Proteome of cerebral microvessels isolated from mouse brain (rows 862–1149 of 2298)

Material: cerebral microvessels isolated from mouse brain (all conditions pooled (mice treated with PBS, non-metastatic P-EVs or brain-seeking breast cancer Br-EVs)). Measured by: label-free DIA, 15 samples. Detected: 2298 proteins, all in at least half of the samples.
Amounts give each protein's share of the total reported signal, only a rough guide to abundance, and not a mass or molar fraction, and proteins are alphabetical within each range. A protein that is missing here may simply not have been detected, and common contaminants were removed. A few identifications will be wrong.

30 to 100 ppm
2410002F23Rik, RIKEN cDNA 2410002F23 gene
Abca1, Phospholipid-transporting ATPase ABCA1
Abca9, ATP-binding cassette sub-family A member 9
Abcb1b, ATP-dependent translocase ABCB1
Abcc9, ATP-binding cassette sub-family C member 9
Abhd16a, Phosphatidylserine lipase ABHD16A
Abhd6, Monoacylglycerol lipase ABHD6
Acad9, Complex I assembly factor ACAD9, mitochondrial
Ace, Angiotensin-converting enzyme
Acot2, Acyl-coenzyme A thioesterase 2, mitochondrial
Acot9, Acyl-coenzyme A thioesterase 9, mitochondrial
Actr1b, Beta-centractin
Afdn, Afadin
Ago2, Protein argonaute-2
Agpat4, 1-acyl-sn-glycerol-3-phosphate acyltransferase delta
Ahcyl1, S-adenosylhomocysteine hydrolase-like protein 1
Ak4, Adenylate kinase 4, mitochondrial
Akr1a1, Aldo-keto reductase family 1 member A1
Aldh1a1, Aldehyde dehydrogenase 1A1
Anxa1, Annexin A1
Anxa11, Annexin A11
Ap1g1, AP-1 complex subunit gamma-1
Ap1m1, AP-1 complex subunit mu-1
Apoo, MICOS complex subunit Mic26
Arhgap1, Rho GTPase-activating protein 1
Arpc1a, Actin-related protein 2/3 complex subunit 1A
Arpc5, Actin-related protein 2/3 complex subunit 5
Atl1, Atlastin-1
Atp5f1d, ATP synthase F(1) complex subunit delta, mitochondrial
Atp6v1f, V-type proton ATPase subunit F
Auh, Methylglutaconyl-CoA hydratase, mitochondrial
Baiap2, BAR/IMD domain-containing adapter protein 2
Baz1b, Tyrosine-protein kinase BAZ1B
Bcas2, Pre-mRNA-splicing factor SPF27
Bdh1, D-beta-hydroxybutyrate dehydrogenase, mitochondrial
Bpgm, Bisphosphoglycerate mutase
Bphl, Serine hydrolase BPHL
Ca1, Carbonic anhydrase 1
Cadm3, Cell adhesion molecule 3
Cap1, Adenylyl cyclase-associated protein 1
Capns1, Calpain small subunit 1
Cct2, T-complex protein 1 subunit beta
Cct6a, T-complex protein 1 subunit zeta
Cct8, T-complex protein 1 subunit theta
Cd2ap, CD2-associated protein
Cdc42bpb, Serine/threonine-protein kinase MRCK beta
Cdh13, Cadherin-13
Chchd3, MICOS complex subunit Mic19
Chchd6, MICOS complex subunit Mic25
Chd4, Chromodomain-helicase-DNA-binding protein 4
Clint1, Clathrin interactor 1
Clu, Clusterin
Cnot1, CCR4-NOT transcription complex subunit 1
Comt, Catechol O-methyltransferase
Copb2, Coatomer subunit beta'
Cops6, COP9 signalosome complex subunit 6
Crip2, Cysteine-rich protein 2
Crk, Adapter molecule crk
Crocc2, Ciliary rootlet coiled-coil protein 2
Ctbp1, C-terminal-binding protein 1
Cyb5r1, NADH-cytochrome b5 reductase 1
Ddx1, ATP-dependent RNA helicase DDX1
Ddx23, RNA helicase
Ddx46, Probable ATP-dependent RNA helicase DDX46
Dnajc10, DnaJ homolog subfamily C member 10
Dock6, Dedicator of cytokinesis protein 6
Dpm1, Dolichol-phosphate mannosyltransferase subunit 1
Dsp, Desmoplakin
Dstn, Destrin
Dync1i2, Cytoplasmic dynein 1 intermediate chain 2
Dync1li1, Cytoplasmic dynein 1 light intermediate chain 1
Ech1, Delta(3,5)-Delta(2,4)-dienoyl-CoA isomerase, mitochondrial
Eci2, Enoyl-CoA delta isomerase 2
Eif3c, Eukaryotic translation initiation factor 3 subunit C
Eif3e, Eukaryotic translation initiation factor 3 subunit E
Eif3f, Eukaryotic translation initiation factor 3 subunit F
Elmo1, Engulfment and cell motility protein 1
Emc2, ER membrane protein complex subunit 2
Eng, Endoglin
Epn2, Epsin-2
Eps15l1, Epidermal growth factor receptor substrate 15-like 1
Erg, Transcriptional regulator ERG
Erlin1, Erlin-1
F3, Tissue factor
Farp1, FERM, ARHGEF and pleckstrin domain-containing protein 1
Fermt2, Fermitin family homolog 2
Fgb, Fibrinogen beta chain
Fgd5, FYVE, RhoGEF and PH domain-containing protein 5
Flt1, Vascular endothelial growth factor receptor 1
Fmnl3, Formin-like protein 3
Fmo5, Flavin-containing monooxygenase 5
Fmr1, Fragile X messenger ribonucleoprotein 1
Fundc2, FUN14 domain-containing protein 2
Gabra1, Gamma-aminobutyric acid receptor subunit alpha-1
Gap43, Neuromodulin
Gde1, Glycerophosphodiester phosphodiesterase 1
Glg1, Golgi apparatus protein 1
Gnaq, Guanine nucleotide-binding protein G(q) subunit alpha
Got1, Aspartate aminotransferase, cytoplasmic
Grhpr, Glyoxylate reductase/hydroxypyruvate reductase
Gtf2i, General transcription factor II-I
H2ac4/H2ac6/H2ac7/…, Histone H2A type 1-B
Hexb, Beta-hexosaminidase subunit beta
Hibch, 3-hydroxyisobutyryl-CoA hydrolase, mitochondrial
Hint2, Adenosine 5'-monophosphoramidase HINT2
Hpx, Hemopexin
Hspa4l, Heat shock 70 kDa protein 4L
Iars2, Isoleucine--tRNA ligase, mitochondrial
Icam2, Intercellular adhesion molecule 2
Idh1, Isocitrate dehydrogenase [NADP] cytoplasmic
Insr, Insulin receptor
Ints1, Integrator complex subunit 1
Iqsec1, IQ motif and SEC7 domain-containing protein 1
Irgm1, Immunity-related GTPase family M protein 1
Isyna1, Inositol-3-phosphate synthase 1
Itga3, Integrin alpha-3
Itga5, Integrin alpha-5
Itgb4, Integrin beta-4
Itih3, Inter-alpha-trypsin inhibitor heavy chain H3
Itpr1, Inositol 1,4,5-trisphosphate-gated calcium channel ITPR1
Kank3, KN motif and ankyrin repeat domain-containing protein 3
Kank4, KN motif and ankyrin repeat domain-containing protein 4
Khdrbs3, KH domain-containing, RNA-binding, signal transduction-associated protein 3
Kif5b, Kinesin-1 heavy chain
Lamtor1, Ragulator complex protein LAMTOR1
Lbr, Delta(14)-sterol reductase LBR
Limd1, LIM domain-containing protein 1
Lman1, Protein ERGIC-53
Lmo7, LIM domain only 7
Lnpep, Leucyl-cystinyl aminopeptidase
Lpp, Lipoma-preferred partner homolog
Ltbp4, Latent-transforming growth factor beta-binding protein 4
Lum, Lumican
Macf1, Microtubule-actin cross-linking factor 1, isoforms 1/2/3/4
Map1a, Microtubule-associated protein 1A
Mapk1, Mitogen-activated protein kinase 1
Mark2, Serine/threonine-protein kinase MARK2
Mboat7, Membrane-bound acylglycerophosphatidylinositol O-acyltransferase MBOAT7
Mcam, Cell surface glycoprotein MUC18
Mccc1, Methylcrotonoyl-CoA carboxylase subunit alpha, mitochondrial
Mdh1, Malate dehydrogenase, cytoplasmic
Mertk, Tyrosine-protein kinase Mer
Mesd, LRP chaperone MESD
Mgst3, Glutathione S-transferase 3, mitochondrial
Mia2, Melanoma inhibitory activity protein 2
Mink1, Misshapen-like kinase 1
Mlec, Malectin
Mog, Myelin-oligodendrocyte glycoprotein
Mpp2, MAGUK p55 subfamily member 2
Mrc1, Macrophage mannose receptor 1
Mta2, Metastasis-associated protein MTA2
Mtarc2, Mitochondrial amidoxime reducing component 2
Mvp, Major vault protein
Naalad2, N-acetylated-alpha-linked acidic dipeptidase 2
Nacc1, Nucleus accumbens-associated protein 1
Nampt, Nicotinamide phosphoribosyltransferase
Napa, Alpha-soluble NSF attachment protein
Ncbp1, Nuclear cap-binding protein subunit 1
Ncdn, Neurochondrin
Ncln, BOS complex subunit NCLN
Ndufa5, NADH dehydrogenase [ubiquinone] 1 alpha subcomplex subunit 5
Ndufa8, NADH dehydrogenase [ubiquinone] 1 alpha subcomplex subunit 8
Ndufb1, NADH dehydrogenase [ubiquinone] 1 beta subcomplex subunit 1
Ndufb11, NADH dehydrogenase [ubiquinone] 1 beta subcomplex subunit 11, mitochondrial
Ndufb9, NADH dehydrogenase [ubiquinone] 1 beta subcomplex subunit 9
Nedd4l, E3 ubiquitin-protein ligase NEDD4-like
Nfib, Nuclear factor 1 B-type
Nherf1, Na(+)/H(+) exchange regulatory cofactor NHE-RF1
Nnt, NAD(P) transhydrogenase, mitochondrial
Nop58, Nucleolar protein 58
Nostrin, Nostrin
Nrp1, Neuropilin-1
Nucb2, Nucleobindin-2
Nup107, Nuclear pore complex protein Nup107
Nup133, Nuclear pore complex protein Nup133
Nup205, Nucleoporin 205
Nup62, Nuclear pore glycoprotein p62
Nup98, Nuclear pore complex protein Nup98-Nup96
Nxf1, Nuclear RNA export factor 1
Ociad1, OCIA domain-containing protein 1
Ogt, UDP-N-acetylglucosamine--peptide N-acetylglucosaminyltransferase 110 kDa subunit
Osbpl8, Oxysterol-binding protein-related protein 8
Pabpn1, Polyadenylate-binding protein 2
Park7, Parkinson disease protein 7 homolog
Pcyox1, Prenylcysteine oxidase 1
Pdia5, Protein disulfide-isomerase A5
Pdlim5, PDZ and LIM domain protein 5
Pdxk, Pyridoxal kinase
Pex14, Peroxisomal membrane protein PEX14
Pfkp, ATP-dependent 6-phosphofructokinase, platelet type
Picalm, Phosphatidylinositol-binding clathrin assembly protein
Pigs, GPI-anchor transamidase component PIGS
Pld3, 5'-3' exonuclease PLD3
Pltp, Phospholipid transfer protein
Plxna2, Plexin-A2
Pmpca, Mitochondrial-processing peptidase subunit alpha
Podxl, Podocalyxin
Pomgnt2, Protein O-linked-mannose beta-1,4-N-acetylglucosaminyltransferase 2
Ppig, Peptidyl-prolyl cis-trans isomerase G
Ppp1ca, Serine/threonine-protein phosphatase PP1-alpha catalytic subunit
Ppt1, Palmitoyl-protein thioesterase 1
Prdx4, Peroxiredoxin-4
Preb, Guanine nucleotide-exchange factor SEC12
Prkar2a, cAMP-dependent protein kinase type II-alpha regulatory subunit
Prpf31, U4/U6 small nuclear ribonucleoprotein Prp31
Prpf6, Pre-mRNA-processing factor 6
Psip1, PC4 and SFRS1-interacting protein
Psmb7, Proteasome subunit beta type-7
Psmc6, 26S proteasome regulatory subunit 10B
Psmd8, 26S proteasome non-ATPase regulatory subunit 8
Psme2, Proteasome activator complex subunit 2
Ptbp1, Polypyrimidine tract-binding protein 1
Ptpmt1, Phosphatidylglycerophosphatase and protein-tyrosine phosphatase 1
Ptprg, Receptor-type tyrosine-protein phosphatase gamma
Pycr2, Pyrroline-5-carboxylate reductase 2
Rab31, Ras-related protein Rab-31
Raly, RNA-binding protein Raly
Rangap1, Ran GTPase-activating protein 1
Rars1, Arginine--tRNA ligase, cytoplasmic
Rbm25, RNA-binding protein 25
Rpl11, Large ribosomal subunit protein uL5
Rpl22, Large ribosomal subunit protein eL22
Rpl5, Large ribosomal subunit protein uL18
Rpl9, Large ribosomal subunit protein uL6
Rps28, Small ribosomal subunit protein eS28
Rps5, Small ribosomal subunit protein uS7
Rrbp1, Ribosome-binding protein 1
Rsu1, Ras suppressor protein 1
Ruvbl1, RuvB-like 1
Scarb2, Lysosome membrane protein 2
Sccpdh, Saccharopine dehydrogenase-like oxidoreductase
Sec31a, Protein transport protein Sec31A
Sec61a1, Protein transport protein Sec61 subunit alpha isoform 1
Sema7a, Semaphorin-7A
Septin9, Septin-9
Sf3a3, Splicing factor 3A subunit 3
Sfxn5, Sideroflexin-5
Sigirr, Single Ig IL-1-related receptor
Slc12a4, Solute carrier family 12 member 4
Slc12a5, Solute carrier family 12 member 5
Slc27a4, Long-chain fatty acid transport protein 4
Slc30a1, Proton-coupled zinc antiporter SLC30A1
Slc38a5, Sodium-coupled neutral amino acid transporter 5
Slc39a10, Zinc transporter ZIP10
Slc7a5, Large neutral amino acids transporter small subunit 1
Slco1c1, Solute carrier organic anion transporter family member 1C1
Smarca2, SWI/SNF-related matrix-associated actin-dependent regulator of chromatin subfamily A member 2
Smc1a, Structural maintenance of chromosomes protein 1A
Smpd2, Sphingomyelin phosphodiesterase 2
Snrpa, U1 small nuclear ribonucleoprotein A
Snrpf, Small nuclear ribonucleoprotein F
Snw1, SNW domain-containing protein 1
Snx2, Sorting nexin-2
Sparcl1, SPARC-like protein 1
Spock2, Testican-2
Srrm2, Serine/arginine repetitive matrix protein 2
St13, Hsc70-interacting protein
Stim1, Stromal interaction molecule 1
Stxbp3, Syntaxin-binding protein 3
Sugt1, Protein SGT1 homolog
Sv2a, Synaptic vesicle glycoprotein 2A
Syt1, Synaptotagmin-1
Tagln, Transgelin
Tagln2, Transgelin-2
Tardbp, TAR DNA-binding protein 43
Tek, Angiopoietin-1 receptor
Thoc5, THO complex subunit 5 homolog
Thsd1, Thrombospondin type-1 domain-containing protein 1
Timm50, Mitochondrial import inner membrane translocase subunit TIM50
Tkt, Transketolase
Tln2, Talin-2
Tm9sf2, Transmembrane 9 superfamily member 2
Tmed2, Transmembrane emp24 domain-containing protein 2
Tmed7, Transmembrane p24-trafficking protein 7
Tmod2, Tropomodulin-2
Tmx2, Thioredoxin-related transmembrane protein 2
Tns2, Tensin-2
Tom1, Target of Myb1 membrane trafficking protein
Tom1l2, TOM1-like protein 2
Ube2d3/Ube2d2, Ubiquitin-conjugating enzyme E2 D3
Ubtf, Nucleolar transcription factor 1
Uchl1, Ubiquitin carboxyl-terminal hydrolase isozyme L1
Ufl1, E3 UFM1-protein ligase 1
Upf1, Regulator of nonsense transcripts 1
Vamp8, Vesicle-associated membrane protein 8
Vps29, Vacuolar protein sorting-associated protein 29
Ywhah, 14-3-3 protein eta
Znf326, DBIRD complex subunit ZNF326